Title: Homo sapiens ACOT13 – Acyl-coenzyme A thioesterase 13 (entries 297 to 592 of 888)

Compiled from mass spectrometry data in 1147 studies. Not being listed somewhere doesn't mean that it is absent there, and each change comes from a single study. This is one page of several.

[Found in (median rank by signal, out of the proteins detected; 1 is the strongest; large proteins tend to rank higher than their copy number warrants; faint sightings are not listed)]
  KARPAS-45 cells  #1300 of 3400 (1 study)
  diffuse intrinsic pontine glioma cells  #1300 of 3300 (1 study)
  transplanted colon organoids  #1600 of 4700 (1 study)
  A549 cells (Homo sapiens with Severe acute respiratory syndrome coronavirus 2)  #1600 of 4500 (3 studies, 1500 to 1700)
  muscle-tendon tissue  #1300 of 3000 (1 study)
  adipose tissue mast cells  #1300 of 3000 (1 study)
  HEK293T cells  #1800 of 5600 (35 studies, middle half 1400 to 2400)
  temporal artery  #1500 of 4200 (1 study)
  U-87 MG cells  #2000 of 7400 (3 studies, 1200 to 2500)
  A549 cells (Homo sapiens with Influenza A virus)  #2000 of 7100 (4 studies, 1200 to 3300)
  hippocampal graft (Homo sapiens with Mus musculus)  #2100 of 7600 (1 study)
  KYSE-270 cells  #2200 of 8300 (1 study)
  SK-N-SH cells (Homo sapiens with Severe acute respiratory syndrome coronavirus 2)  #1600 of 4600 (1 study)
  kidney organoids  #1500 of 3800 (2 studies, 1000 to 1900)
  MIA PaCa-2 cells  #1800 of 5600 (10 studies, middle half 1400 to 2300)
  kidney endothelial cells  #2200 of 8500 (1 study)
  pancreatic neuroendocrine neoplasm  #2000 of 7000 (1 study)
  mitral valve  #1300 of 3000 (1 study)
  MDA-MB-468 cells  #1800 of 5600 (5 studies, 1100 to 2200)
  colon organoids  #2100 of 7500 (1 study)
  COR-L24 cells  #2200 of 8500 (1 study)
  SK-MEL-2 cells  #2000 of 6600 (1 study)
  colorectal tumor  #1500 of 4000 (5 studies, 990 to 2000)
  lung tumor  #1800 of 5700 (4 studies, 1500 to 2000)
  U2OS cells  #1900 of 6000 (12 studies, middle half 1600 to 3800)
  organotypic epidermis  #2000 of 6700 (1 study)
  astrocytes (Homo sapiens with Severe acute respiratory syndrome coronavirus 2)  #1800 of 5600 (1 study)
  RH36 cells  #1600 of 4300 (1 study)
  DAOY cells  #1900 of 5900 (2 studies, 1500 to 2300)
  JeKo-1 cells  #1800 of 5500 (1 study)
  exocrine pancreas parenchyma  #1200 of 2500 (1 study)
  pancreatic ductal adenocarcinoma xenograft (Homo sapiens with Mus musculus)  #1300 of 2800 (1 study)
  gingival fibroblasts (Homo sapiens with Human alphaherpesvirus 1)  #1800 of 5200 (1 study)
  CA1 region of hippocampus  #1800 of 5300 (1 study)
  MCF-7 cells  #1700 of 4600 (26 studies, middle half 980 to 2000)
  thyroid gland  #1600 of 4000 (3 studies, 610 to 1700)
  retinal pigment epithelium  #2100 of 7100 (1 study)
  tubulointerstitium  #890 of 1300 (1 study)
  naive T cells  #1800 of 5400 (1 study)
  glioblastoma tumor  #1400 of 3100 (1 study)
  cardiac microtissue  #1400 of 3300 (1 study)
  prostate  #1300 of 2500 (3 studies, 1000 to 1400)
  OKF6/TERT1 cells  #1600 of 4100 (1 study)
  SW620 cells  #2100 of 7200 (2 studies, 1900 to 2400)
  A431 cells  #2200 of 7900 (3 studies, 1400 to 4100)
  Kasumi-1 cells  #1700 of 4500 (3 studies, 1400 to 2700)
  HFF-1 cells  #1800 of 5400 (3 studies, 1200 to 2600)
  U251 cells  #1800 of 5400 (3 studies, 1700 to 2800)
  paraganglioma  #1500 of 3500 (1 study)
  1411H cells  #1200 of 2100 (1 study)
  HCT116 cells  #1900 of 5700 (27 studies, middle half 1500 to 2500)
  pericytes (Homo sapiens with Human immunodeficiency virus 1 with Severe acute respiratory syndrome coronavirus 2)  #2000 of 6500 (1 study)
  exocrine pancreas  #2100 of 6700 (1 study)
  iPS cells  #1600 of 3800 (4 studies, 1300 to 2100)
  skull  #1800 of 5100 (1 study)
  cardiac endothelial cells  #2300 of 8400 (1 study)
  1321N1 cells  #2600 of 11000 (1 study)
  A-498 cells  #1900 of 5300 (2 studies, 1800 to 1900)
  peripheral blood leukemia cells  #1900 of 5600 (3 studies, 1500 to 2000)
  mature monocyte-derived dendritic cells (Homo sapiens with human herpesvirus 1)  #1600 of 3800 (1 study)
  SK-OV-3 cells  #1700 of 4400 (4 studies, 420 to 1800)
  KURAMOCHI cells  #1800 of 5100 (1 study)
  Capan-2 cells  #1600 of 3700 (2 studies, 1400 to 1700)
  glioblastoma cells  #2100 of 6400 (5 studies, 1200 to 3200)
  pericytes (Homo sapiens with Severe acute respiratory syndrome coronavirus 2)  #2100 of 6500 (1 study)
  pancreatic tumor  #2300 of 8200 (2 studies, 2000 to 2600)
  mature monocyte-derived dendritic cells  #1600 of 3800 (1 study)
  OVCAR-8 cells  #2000 of 6000 (1 study)
  keratinocytes  #1700 of 4100 (6 studies, 930 to 2400)
  HMEC-1 cells  #1500 of 3300 (1 study)
  brainstem organoids  #1400 of 3000 (1 study)
  HMC3 cells  #2300 of 8100 (2 studies, 1600 to 3100)
  vertebra  #2000 of 5700 (1 study)
  dermal fibroblasts  #2000 of 5700 (8 studies, middle half 1600 to 2300)
  umbilical vein endothelial cells  #2000 of 5600 (4 studies, 1300 to 2400)
  Hep3B2.1-7 cells  #2100 of 6600 (1 study)
  DKFZ-BT66 cells  #2000 of 5700 (1 study)
  acute myeloid leukemia cells  #1700 of 4300 (1 study)
  urothelial tumoroids  #1600 of 3800 (1 study)
  premotor cortex  #1600 of 3700 (1 study)
  pancreatic stellate cells  #1400 of 2600 (2 studies, 540 to 2200)
  TT cells  #2400 of 8100 (1 study)
  H9 embryonic stem cells  #1800 of 4600 (1 study)
  lung endothelial cells  #2500 of 8500 (1 study)
  SW1463 cells  #2500 of 8600 (1 study)
  placental villi (Homo sapiens with Zika virus)  #1500 of 3200 (1 study)
  NCI-H838 cells  #1500 of 3100 (1 study)
  OCI-AML2 cells  #1900 of 5200 (2 studies, 980 to 2900)
  NIH:OVCAR-3 cells  #1900 of 4900 (1 study)
  type 1 skeletal muscle fibers  #1200 of 1900 (1 study)
  SH-SY5Y cells  #2300 of 7500 (11 studies, middle half 1600 to 2800)
  lung  #1900 of 4700 (7 studies, 1100 to 3300)
  aortic endothelial cells  #2500 of 8600 (1 study)
  brain endothelial cells  #2500 of 8500 (1 study)
  peripheral blood leukocytes  #1700 of 4100 (1 study)
  Huh7 cells (Homo sapiens with MERS coronavirus)  #2200 of 6900 (1 study)
  breast tumor  #1700 of 4100 (7 studies, 850 to 3300)
  anterior lens capsule  #2000 of 5500 (1 study)
  carotid atherosclerotic plaque  #1800 of 4400 (1 study)
  MEL202 R625G-DEG cells  #2400 of 7900 (1 study)
  colon mucosa  #1600 of 3300 (3 studies, 1500 to 2000)
  myoblasts (Homo sapiens with Zika virus)  #1600 of 3300 (1 study)
  A549-ACE2 cells  #2000 of 5400 (2 studies, 2000 to 2100)
  bladder cancer cell lines  #1900 of 4900 (1 study)
  iPSC-derived astrocytes (Homo sapiens with JC polyomavirus)  #2400 of 7600 (1 study)
  ECRF24 cells  #1600 of 3300 (1 study)
  UPMD2 cells  #1600 of 3200 (1 study)
  CD8+ T cells  #1400 of 2600 (3 studies, 1300 to 1600)
  induced regulatory T cells  #1600 of 3500 (1 study)
  EGI-1 cells  #2100 of 5800 (1 study)
  thyroid  #1200 of 1900 (1 study)
  SK-BR-3 cells  #2100 of 5600 (3 studies, 1300 to 2500)
  HSMM-C3 cells  #1800 of 4100 (1 study)
  2102Ep cells  #1600 of 3200 (1 study)
  HMy2.C1R cells  #2500 of 7700 (1 study)
  HUVEC  #2300 of 6500 (5 studies, 1200 to 2300)
  pancreatic β-like cell spheroids  #1400 of 2400 (1 study)
  amnion  #1300 of 2100 (1 study)
  urothelial tumor cells  #1700 of 3700 (1 study)
  EBC-1 cells  #2000 of 5000 (2 studies, 1900 to 2100)
  alveolar type 2 epithelial cells  #1500 of 2600 (1 study)
  H1688 cells  #1300 of 2200 (1 study)
  air-liquid interface bronchial epithelial cultures (Homo sapiens with Rhinovirus C)  #1300 of 1900 (1 study)
  gastric cancer cell lines  #2500 of 7500 (1 study)
  visceral adipose tissue  #1400 of 2400 (2 studies, 1100 to 1700)
  platelets  #1700 of 3500 (3 studies, 720 to 2000)
  LM3 cells  #2100 of 5300 (1 study)
  MM6 cells  #2300 of 5900 (1 study)
  T-REx-293 cells  #2800 of 8900 (1 study)
  SCC61 cells  #1700 of 3300 (1 study)
  ES-2 cells  #2000 of 4800 (1 study)
  HK-2 cells (Homo sapiens with Severe acute respiratory syndrome coronavirus 2)  #1900 of 4300 (1 study)
  A549-ACE2 cells (Homo sapiens with Severe acute respiratory syndrome coronavirus 2)  #2200 of 5400 (2 studies, 2100 to 2300)
  UMRC-2 cells  #1400 of 2400 (1 study)
  type 2 skeletal muscle fibers  #1300 of 1900 (1 study)
  coronary artery smooth muscle cells  #1800 of 3600 (2 studies, 1500 to 2000)
  KM12L4a cells  #2200 of 5600 (1 study)
  SKM-1 cells  #2300 of 6000 (1 study)
  NB1 cells  #2700 of 8300 (2 studies, 1600 to 3800)
  MUTZ-3 cells  #1900 of 4200 (1 study)
  peripheral blood AML blasts  #2200 of 5500 (1 study)
  bone marrow mesenchymal stromal cells  #2100 of 4800 (2 studies, 1200 to 3000)
  AC16 cells  #2400 of 6500 (2 studies, 1300 to 3500)
  iris  #1600 of 2800 (1 study)
  A375 cells  #2400 of 6500 (6 studies, 1400 to 4500)
  KGN cells  #2000 of 4600 (2 studies, 1400 to 2600)
  skin fibroblasts  #2000 of 4500 (6 studies, 1000 to 3000)
  Ishikawa cells  #2200 of 5400 (2 studies, 1800 to 2600)
  skin  #2000 of 4200 (4 studies, 1700 to 2500)
  stratum corneum  #1800 of 3500 (1 study)
  BJ fibroblasts  #1500 of 2500 (1 study)
  CFPAC-1 cells  #1400 of 2200 (2 studies)
  KMS-34 cells  #2100 of 4700 (1 study)
  melanoma tumor  #1600 of 2700 (1 study)
  ascending colon  #1400 of 2300 (1 study)
  placental villi  #1700 of 3200 (1 study)
  fibroblasts  #2100 of 4700 (5 studies, 1200 to 3200)
  honeycomb cyst airway  #1800 of 3500 (1 study)
  PL-21 cells  #2300 of 5700 (1 study)
  SeAx cells  #1800 of 3500 (1 study)
  intestinal epithelial cell monolayers  #2300 of 5500 (1 study)
  trigeminal ganglion  #1500 of 2300 (1 study)
  BEAS-2B cells  #2200 of 5100 (2 studies, 840 to 3500)
  HBEC3-KT cells  #2100 of 4600 (1 study)
  PL45 cells  #1500 of 2500 (1 study)
  HL-60 cells  #1900 of 3700 (4 studies, 1100 to 2800)
  HFF-1 cells (Homo sapiens with Human betaherpesvirus 5)  #2200 of 5100 (1 study)
  endothelial colony forming cells  #2800 of 8300 (1 study)
  valve interstitial cells  #2700 of 7600 (1 study)
  colon submucosa/wall  #1700 of 3000 (1 study)
  fibroblasts (Homo sapiens with Human betaherpesvirus 5)  #2600 of 6900 (1 study)
  HaCaT cells  #2400 of 5800 (5 studies, 380 to 3600)
  A549-ACE2 cells (Homo sapiens with Severe acute respiratory syndrome-related coronavirus)  #2300 of 5700 (1 study)
  SNU-387 cells  #2500 of 6300 (2 studies, 1800 to 3100)
  JSQ-3 cells  #1800 of 3300 (1 study)
  pancreatic islets  #2100 of 4700 (3 studies, 2000 to 3200)
  placenta barrier model  #2600 of 7000 (1 study)
  ALL-SIL cells  #1800 of 3300 (1 study)
  enteroids  #2500 of 6300 (1 study)
  OE19 cells  #1800 of 3200 (1 study)
  cardiac fibroblasts  #1500 of 2400 (1 study)
  HPAF-II cells  #1800 of 3400 (2 studies, 860 to 2800)
  meibomian gland carcinoma cells  #1900 of 3800 (1 study)
  PSN1 cells  #3000 of 8900 (1 study)
  SK-MEL-239 cells  #2200 of 4700 (1 study)
  SKOV3-IP1 cells  #2500 of 6300 (1 study)
  infrarenal aorta  #1500 of 2300 (1 study)
  myoblasts  #1800 of 3400 (1 study)
  synovial membrane  #2600 of 7000 (1 study)
  WM-266-4 cells  #1600 of 2500 (1 study)
  brain organoids (Homo sapiens with Oropouche virus)  #2300 of 5200 (1 study)
  glioblastoma stem cells  #1900 of 3400 (1 study)
  cortical organoids  #2200 of 4900 (3 studies, 1700 to 2400)
  pancreatic cancer cell lines  #1900 of 3500 (1 study)
  HBLAK cells  #1600 of 2400 (1 study)
  SK-N-BE(2)-C cells  #2200 of 4700 (1 study)
  tumor  #2500 of 6200 (1 study)
  MOLT-4 cells  #2500 of 6100 (1 study)
  GAMG cells  #2700 of 7000 (2 studies, 2500 to 2900)
  SCaBER cells  #2400 of 5400 (1 study)
  podocytes  #1600 of 2400 (1 study)
  NUGC cells  #1500 of 2200 (1 study)
  pluripotent stem cell-derived neurons  #2100 of 4100 (1 study)
  lentoid bodies  #3000 of 8700 (1 study)
  SET-2 cells  #2500 of 5900 (1 study)
  brain microvascular endothelial cells  #2300 of 4900 (5 studies, 1800 to 3000)
  A549 cells (Homo sapiens with Simian adenovirus Y25 with Severe acute respiratory syndrome coronavirus 2)  #2600 of 6400 (1 study)
  memory T cells  #2400 of 5500 (1 study)
  KG-1 cells  #2500 of 6000 (1 study)
  THP-1 macrophages  #2400 of 5600 (4 studies, 1700 to 4900)
  stem cell-derived islets  #2200 of 4700 (1 study)
  Ewing sarcoma xenograft tumors (Homo sapiens with Mus musculus)  #2400 of 5600 (1 study)
  H1792 cells  #1800 of 2900 (1 study)
  monocytes  #1800 of 2800 (3 studies, 1600 to 2300)
  UT-7 cells  #2500 of 5900 (1 study)
  OECM-1 cells  #2700 of 6700 (1 study)
  tumor pericytes  #2500 of 5600 (1 study)
  WaGa cells (Homo sapiens with Merkel cell polyomavirus)  #2100 of 4200 (1 study)
  HPB-ALL cells  #1900 of 3200 (1 study)
  ovarian clear cell carcinoma cells  #2600 of 6100 (1 study)
  EOL-1 cells  #2500 of 5900 (1 study)
  neutrophils  #1900 of 3200 (3 studies, 1500 to 2000)
  ovarian carcinoma  #2200 of 4400 (1 study)
  blood platelets  #2000 of 3700 (2 studies, 1600 to 2400)
  DLD-1 cells  #2300 of 4600 (7 studies, 1300 to 3300)
  U937 cells  #2500 of 5400 (6 studies, 1700 to 3900)
  A549 cells (Homo sapiens with Human adenovirus C serotype 5)  #2500 of 5600 (1 study)
  HepAD38 cells  #2200 of 4400 (1 study)
  breast cell lines  #1600 of 2300 (1 study)
  epithelium overlying fibroblastic foci  #1700 of 2500 (1 study)
  TEX cells  #2800 of 6800 (1 study)
  AC16 cells (Homo sapiens with Severe acute respiratory syndrome coronavirus 2)  #2300 of 4400 (1 study)
  PNT1A cells  #2500 of 5300 (1 study)
  epidermis  #1800 of 2600 (1 study)
  cancer-associated fibroblasts  #2800 of 6700 (2 studies, 1700 to 3900)
  A673 cells  #2600 of 5900 (2 studies, 1500 to 3800)
  HEL92.1.7 cells  #2600 of 5800 (1 study)
  tear fluid  #1900 of 3200 (2 studies, 1700 to 2200)
  colon cancer cells  #2700 of 6100 (1 study)
  H1975 cells  #1900 of 3000 (1 study)
  U1 cells (Homo sapiens with Human immunodeficiency virus 1)  #2800 of 6400 (1 study)
  monocytes (Homo sapiens with Zika virus)  #1800 of 2800 (1 study)
  bronchial epithelial cells  #2100 of 3600 (2 studies, 1200 to 2900)
  ACHN cells  #2000 of 3400 (1 study)
  THP-1 cells  #2700 of 6000 (7 studies, 2100 to 3600)
  PEER cells  #2000 of 3400 (1 study)
  MDA-MB-231 cells  #2400 of 4900 (29 studies, middle half 1900 to 2900)
  fibroblastic foci  #1800 of 2700 (1 study)
  Tig120 fibroblasts  #2100 of 3500 (1 study)
  cultured breast cell line  #2900 of 6900 (1 study)
  activated CD4+ T cells  #2100 of 3400 (1 study)
  HT-1080 cells  #2500 of 5000 (5 studies, 1100 to 4900)
  OCI-AML3 cells  #2500 of 5100 (2 studies, 2400 to 2600)
  pancreatic tumor epithelium  #2000 of 3200 (1 study)
  Hs 578T cells  #2700 of 5600 (2 studies, 2500 to 2800)
  CD34+ bone marrow cells  #2300 of 4100 (1 study)
  esophagus  #2800 of 6000 (1 study)
  iPSC-derived retinal pigment epithelium  #3100 of 7600 (1 study)
  MCF7-TR cells  #2000 of 3100 (1 study)
  A549 cells (Homo sapiens with Influenza B virus)  #2600 of 5300 (1 study)
  bone marrow mesenchymal progenitor cells  #2100 of 3500 (1 study)
  MOLT-16 cells  #2100 of 3400 (1 study)
  sonicate fluid  #1900 of 2700 (1 study)
  451Lu cells  #2300 of 4000 (1 study)
  HFFF-TERT fibroblasts (Homo sapiens with Human betaherpesvirus 5)  #3200 of 7800 (1 study)
  metastatic pancreatic ductal adenocarcinoma tumor  #3100 of 7000 (1 study)
  endothelial cells  #2400 of 4300 (1 study)
  RKO cells  #2800 of 5600 (6 studies, 2000 to 3000)
  dental pulp stem cells  #2400 of 4400 (1 study)
  pancreatic stroma  #2700 of 5300 (1 study)
  SK-N-BE(2) cells (Homo sapiens with Human alphaherpesvirus 3)  #2800 of 5600 (1 study)
  HaCaT cells (Homo sapiens with Human alphaherpesvirus 1)  #2800 of 5800 (1 study)
  fibroblasts (Homo sapiens with human cytomegalovirus)  #3000 of 6600 (1 study)
  intermediate monocytes  #2400 of 4100 (1 study)
  HSB-2 cells  #2200 of 3300 (1 study)
  pelvis  #2800 of 5400 (1 study)
  mesenchymal stem cells  #2200 of 3300 (3 studies, 430 to 3700)
  KCNR cells  #3500 of 8700 (1 study)
  head and neck squamous cell carcinoma tumor  #3600 of 9200 (1 study)
  Mono-Mac-6 cells  #2900 of 6000 (1 study)
  mesangial cells  #3100 of 6800 (1 study)
  PeTa cells  #2300 of 3700 (1 study)
  RERF-LC-KJ cells  #2200 of 3300 (1 study)
  KG-1a cells  #2900 of 6000 (1 study)
  PLB-985 cells  #2900 of 5900 (1 study)
  PEO1 cells  #3000 of 6300 (1 study)
  MelJuSo cells  #3100 of 6700 (1 study)
  Burkitt lymphoma tumor  #2700 of 4900 (1 study)
  SD-1 cells  #2900 of 5700 (1 study)
  AsPC-1 cells  #2400 of 4000 (3 studies, 1200 to 3700)
  cholangiocytes  #3300 of 7500 (1 study)
  SU.86.86 cells  #3400 of 7900 (1 study)
  pelvis bone marrow  #2900 of 5500 (1 study)
  WM239A cells  #3300 of 7200 (1 study)
  dermal microvascular endothelial cells  #3200 of 6700 (2 studies, 2000 to 4300)
  blood neutrophils  #2500 of 4000 (6 studies, 1200 to 3300)